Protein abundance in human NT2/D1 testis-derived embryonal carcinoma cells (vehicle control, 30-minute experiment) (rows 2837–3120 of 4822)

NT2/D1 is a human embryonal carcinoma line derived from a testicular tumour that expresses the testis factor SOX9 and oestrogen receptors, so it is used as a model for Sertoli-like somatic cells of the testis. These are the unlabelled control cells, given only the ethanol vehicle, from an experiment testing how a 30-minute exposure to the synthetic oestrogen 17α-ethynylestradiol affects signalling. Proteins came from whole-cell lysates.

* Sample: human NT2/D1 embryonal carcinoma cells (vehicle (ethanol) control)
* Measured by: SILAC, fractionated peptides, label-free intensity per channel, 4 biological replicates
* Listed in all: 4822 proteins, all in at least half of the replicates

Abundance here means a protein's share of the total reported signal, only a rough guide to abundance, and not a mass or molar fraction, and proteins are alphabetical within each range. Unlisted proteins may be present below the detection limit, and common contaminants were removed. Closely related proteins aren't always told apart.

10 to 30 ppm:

| symbol | accession |
| --- | --- |
| AAGAB | Q6PD74 |
| AAR2 | Q9Y312 |
| ABCC1 | P33527 |
| ABCC6 | O95255 |
| ABHD12 | Q8N2K0 |
| ADGRG2 | Q8IZP9 |
| AGO1 | Q9UL18 |
| AGRN | O00468 |
| AKAP8 | O43823 |
| ALKBH4 | Q9NXW9 |
| ANGEL2 | Q5VTE6 |
| ANKFY1 | Q9P2R3 |
| ANKZF1 | Q9H8Y5 |
| AP3S1 | Q92572 |
| ARF6 | P62330 |
| ARID2 | Q68CP9 |
| ARMC10 | Q8N2F6 |
| ARMC8 | Q8IUR7 |
| ARPIN | Q7Z6K5 |
| AS3MT | Q9HBK9 |
| ASRGL1 | Q7L266 |
| ASS1 | P00966 |
| ATAD1 | Q8NBU5 |
| ATG5 | Q9H1Y0 |
| ATP1B1 | P05026 |
| ATRX | P46100 |
| AUP1 | Q9Y679 |
| B2M | P61769 |
| BABAM2 | Q9NXR7 |
| BAIAP2L1 | Q9UHR4 |
| BCAM | P50895 |
| BCL2L13 | Q9BXK5 |
| BICD1 | Q96G01 |
| BLVRB | P30043 |
| BPTF | Q12830 |
| BRD3 | Q15059 |
| BUD23 | O43709 |
| C11orf54 | Q9H0W9 |
| C11orf98 | E9PRG8 |
| C19orf25 | Q9UFG5 |
| C1GALT1 | Q9NS00 |
| CACHD1 | Q5VU97 |
| CAMK2D | Q13557 |
| CAST | P20810 |
| CC2D1B | Q5T0F9 |
| CCL2 | P13500 |
| CD320 | Q9NPF0 |
| CD47/TRPV3 | Q08722 |
| CDCA2 | Q69YH5 |
| CDCA8 | Q53HL2 |
| CDH2 | P19022 |
| CDH3 | P22223 |
| CDK13 | Q14004 |
| CDK19 | Q9BWU1 |
| CDK2 | P24941 |
| CDK2AP1/CDK2AP2 | O14519 |
| CHN1 | P15882 |
| CLN6 | Q9NWW5 |
| CNOT4 | O95628 |
| COASY | Q13057 |
| COMMD9 | Q9P000 |
| COPS5 | Q92905 |
| CSNK1D | P48730 |
| CTR9 | Q6PD62 |
| CTSA | P10619 |
| CTSV | O60911 |
| CUSTOS | Q96C57 |
| CWF19L1 | Q69YN2 |
| DBR1 | Q9UK59 |
| DDX54 | Q8TDD1 |
| DIMT1 | Q9UNQ2 |
| DIS3L2 | Q8IYB7 |
| DMAP1 | Q9NPF5 |
| DMD | P11532 |
| DOLPP1 | Q86YN1 |
| DPM3 | Q9P2X0 |
| DUS3L | Q96G46 |
| EGFR | P00533 |
| EHMT2 | Q96KQ7 |
| ELOA | Q14241 |
| EMC3 | Q9P0I2 |
| EPB41L5 | Q9HCM4 |
| ERG28 | Q9UKR5 |
| ETV6 | P41212 |
| EXOSC8 | Q96B26 |
| FADS1 | O60427 |
| FBLIM1 | Q8WUP2 |
| FBXO21 | O94952 |
| FHOD1 | Q9Y613 |
| FKBP5 | Q13451 |
| FNBP1 | Q96RU3 |
| FOXK1 | P85037 |
| FTL | P02792 |
| FYTTD1/PROCA1 | Q96QD9 |
| GALK1 | P51570 |
| GAN | Q9H2C0 |
| GATAD2B | Q8WXI9 |
| GCLC | P48506 |
| GGH | Q92820 |
| GLRX | P35754 |
| GNAI1 | P63096 |
| GNE | Q9Y223 |
| GOLT1B | Q9Y3E0 |
| GOPC | Q9HD26 |
| GOSR1 | O95249 |
| GPAT4 | Q86UL3 |
| GPN1 | Q9HCN4 |
| GPT2 | Q8TD30 |
| GPX8 | Q8TED1 |
| GRB10 | Q13322 |
| GSPT2 | Q8IYD1 |
| GTF2A1 | P52655 |
| GUK1 | Q16774 |
| HAUS6 | Q7Z4H7 |
| HGH1 | Q9BTY7 |
| HIRA | P54198 |
| HMG20A | Q9NP66 |
| HMGN1 | P05114 |
| HOMEZ | Q8IX15 |
| HSDL1 | Q3SXM5 |
| HSDL2 | Q6YN16 |
| HSPA13 | P48723 |
| IGSF11 | Q5DX21 |
| IKBIP | Q70UQ0 |
| IMP3 | Q9NV31 |
| INTS4 | Q96HW7 |
| INTS5 | Q6P9B9 |
| IRF3 | Q14653 |
| ISOC1 | Q96CN7 |
| ITGAV | P06756 |
| KCMF1 | Q9P0J7 |
| KCTD12 | Q96CX2 |
| KDELR2 | P33947 |
| KIF1A | Q12756 |
| L1CAM | P32004 |
| LAMB2 | P55268 |
| LEO1 | Q8WVC0 |
| LPCAT3 | Q6P1A2 |
| LRCH3 | Q96II8 |
| LSG1 | Q9H089 |
| LSM7 | Q9UK45 |
| LYN | P07948 |
| LYPLAL1 | Q5VWZ2 |
| LZTFL1 | Q9NQ48 |
| MAP2K4 | P45985 |
| MAP2K6 | P52564 |
| MDC1 | Q14676 |
| MEN1 | O00255 |
| MGME1 | Q9BQP7 |
| MLLT11 | Q13015 |
| MMGT1 | Q8N4V1 |
| MORC3 | Q14149 |
| MPHOSPH10 | O00566 |
| MPHOSPH6 | Q99547 |
| MRTO4 | Q9UKD2 |
| MSI2 | Q96DH6 |
| MTCH1 | Q9NZJ7 |
| MTHFS | P49914 |
| MVK | Q03426 |
| NANOGP1/NANOG/NANOGP8 | Q8N7R0 |
| NAPG | Q99747 |
| NCK1 | P16333 |
| NCS1 | P62166 |
| NDE1 | Q9NXR1 |
| NDUFB3 | O43676 |
| NEK9 | Q8TD19 |
| NFKBIZ/PKD1L2/MMP19 | Q9BYH8 |
| NHP2 | Q9NX24 |
| NKRF | O15226 |
| NPC2 | P61916 |
| NSD2 | O96028 |
| NUDT16L1 | Q9BRJ7 |
| NUP42 | O15504 |
| NUP58 | Q9BVL2 |
| ORC5 | O43913 |
| ORC6 | Q9Y5N6 |
| PBK | Q96KB5 |
| PCDH1 | Q08174 |
| PIK3R4 | Q99570 |
| PKN1 | Q16512 |
| PLBD2 | Q8NHP8 |
| PMEPA1 | Q969W9 |
| PMF1 | Q6P1K2 |
| PNISR | Q8TF01 |
| POGLUT2 | Q6UW63 |
| POLR2G | P62487 |
| POLR3C | Q9BUI4 |
| POLR3E | Q9NVU0 |
| POMK | Q9H5K3 |
| POP7 | O75817 |
| PPP1R21 | Q6ZMI0 |
| PPT2 | Q9UMR5 |
| PRCC | Q92733 |
| PREPL | Q4J6C6 |
| PRPF38A | Q8NAV1 |
| PRRC1 | Q96M27 |
| PTP4A2/PTP4A1 | Q12974 |
| PTPN2 | P17706 |
| PTPRZ1 | P23471 |
| RAB11FIP1 | Q6WKZ4 |
| RAB31 | Q13636 |
| RABEPK | Q7Z6M1 |
| RBBP6 | Q7Z6E9 |
| RBM27 | Q9P2N5 |
| RBM47 | A0AV96 |
| RBM6 | P78332 |
| RCL1 | Q9Y2P8 |
| REEP5 | Q00765 |
| REPS1 | Q96D71 |
| RFC1 | P35251 |
| RIMKLA | Q8IXN7 |
| RIOK2 | Q9BVS4 |
| RNASEH2C | Q8TDP1 |
| ROR1 | Q01973 |
| RRAGC/RRAGD | Q9HB90 |
| RSRC2 | Q7L4I2 |
| RTF2 | Q9BY42 |
| RUFY1 | Q96T51 |
| RWDD3/FRMD4B | Q9Y3V2 |
| RYBP | Q8N488 |
| SAMD1 | Q6SPF0 |
| SAP30 | O75446 |
| SCAF11 | Q99590 |
| SCCPDH | Q8NBX0 |
| SELENOH | Q8IZQ5 |
| SH3BP1/BARGIN | Q9Y3L3 |
| SH3D19 | Q5HYK7 |
| SIGMAR1 | Q99720 |
| SKIC2 | Q15477 |
| SLC12A2 | P55011 |
| SLC30A7 | Q8NEW0 |
| SLC7A1 | P30825 |
| SMAD4 | Q13485 |
| SMARCA1 | P28370 |
| SMARCC2 | Q8TAQ2 |
| SMYD5 | Q6GMV2 |
| SOX2 | P48431 |
| SPECC1 | Q5M775 |
| SPNS1 | Q9H2V7 |
| SRGAP2/SRGAP2C/SRGAP2B | O75044 |
| SRPK2 | P78362 |
| STAMBP | O95630 |
| STX4 | Q12846 |
| STX5 | Q13190 |
| STX7 | O15400 |
| TAF5L | O75529 |
| THNSL1 | Q8IYQ7 |
| THOC3 | Q96J01 |
| THOC5 | Q13769 |
| TIMM23/TIMM23B | O14925 |
| TLE3 | Q04726 |
| TOR1A | O14656 |
| TPX2 | Q9ULW0 |
| TRIM26 | Q12899 |
| TRIM56 | Q9BRZ2 |
| TSPAN3 | O60637 |
| TTC27 | Q6P3X3 |
| TTYH3 | Q9C0H2 |
| UAP1 | Q16222 |
| UBE2G2 | P60604 |
| UBE2H | P62256 |
| UBL4A | P11441 |
| UBP1 | Q9NZI7 |
| UPP1 | Q16831 |
| UPP2 | O95045 |
| USP13 | Q92995 |
| USP19 | O94966 |
| USP48 | Q86UV5 |
| VPS33B | Q9H267 |
| VPS35L | Q7Z3J2 |
| WAPL | Q7Z5K2 |
| WASHC4 | Q2M389 |
| WASHC5 | Q12768 |
| WASL | O00401 |
| WDR74 | Q6RFH5 |
| WIPI2 | Q9Y4P8 |
| YES1 | P07947 |
| YY1/YY2 | P25490 |
| ZFPL1 | O95159 |
| ZNF121 | P58317 |
| ZNF598 | Q86UK7 |
| ZNF687 | Q8N1G0 |
| ZNF787 | Q6DD87 |
| ZNRD2 | O60232 |